At5g17570 TatD related DNase, Arabidopsis thaliana

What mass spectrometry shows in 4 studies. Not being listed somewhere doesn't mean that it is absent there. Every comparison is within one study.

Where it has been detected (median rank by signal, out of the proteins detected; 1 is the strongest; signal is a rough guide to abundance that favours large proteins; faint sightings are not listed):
* seed; rank 3500 of 7800 (1 study)
* whole plant; rank 4800 of 7600 (2 studies, 2300 to 7300)

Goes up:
* imbibed (48 h) vs after-ripened seeds, monosomal fraction — seeds of Arabidopsis thaliana accession Cvi-0 — 2.5-fold (n=3)
* nitrogen starvation vs control with nitrogen, in atg7 knockout — Arabidopsis thaliana plants — quantified only in atg7 N starvation (n=4)
* nitrogen starvation vs control with nitrogen, in atg8 nine-gene mutant — Arabidopsis thaliana plants — quantified only in atg8 N starvation (n=4)

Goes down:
* nitrogen starvation vs control with nitrogen, in atg5 knockout — Arabidopsis thaliana plants — 1.6-fold (n=4)
* carbon starvation vs control with carbon, in atg7 knockout — Arabidopsis thaliana plants — 1.7-fold (n=4)